**U2af1l4 (Splicing factor U2AF 26 kDa subunit), Rattus norvegicus**

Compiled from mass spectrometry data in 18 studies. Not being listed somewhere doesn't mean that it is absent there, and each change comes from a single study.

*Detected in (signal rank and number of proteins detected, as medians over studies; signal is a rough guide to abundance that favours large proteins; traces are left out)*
• cultured neuronal cells | rank 1000 of 6300 (1 study)
• astrocytes | rank 840 of 3700 (1 study)
• ovary | rank 700 of 2400 (1 study)
• spleen | rank 1100 of 2600 (1 study)
• testis | rank 1400 of 2900 (2 studies, 1400 to 1500)
• heart | rank 1300 of 2000 (2 studies, 1200 to 1300)
• cardiac fibroblasts | rank 1500 of 2800 (1 study)
• liver | rank 1500 of 2500 (4 studies, 810 to 1800)
• heart ventricle | rank 1500 of 2100 (1 study)
• PC12 cells | rank 1900 of 3600 (1 study)
• cardiomyocytes | rank 1900 of 3000 (1 study)
• kidney | rank 1900 of 2900 (1 study)
• frontal cortex | rank 2900 of 6700 (1 study)
• medial amygdala | rank 2400 of 4500 (1 study)
• INS-1 832/13 cells | rank 2100 of 3200 (1 study)
• INS-1E cells | rank 3900 of 10000 (1 study)
• lateral septum | rank 2500 of 3800 (1 study)
• lung | rank 3900 of 6400 (2 studies, 1500 to 6300)

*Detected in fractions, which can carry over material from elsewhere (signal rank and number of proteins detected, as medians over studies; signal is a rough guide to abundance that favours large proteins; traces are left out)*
• INS-1E cells, nucleus | rank 1400 of 9300 (1 study)
• INS-1E cells, membranes | rank 2700 of 9300 (1 study)

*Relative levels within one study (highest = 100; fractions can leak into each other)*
• fractions of INS-1E cells: nucleus 100, membranes 27, whole 16, cytoplasm 1

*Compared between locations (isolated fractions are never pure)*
• cytoplasm vs total lysate, in Rattus norvegicus INS-1E cells: 16-fold lower (n=3)
• nucleus vs total lysate, in Rattus norvegicus INS-1E cells: 5.6-fold higher (n=3)
• testis vs liver, both fresh frozen, in Rattus norvegicus: 2.8-fold higher (n=4)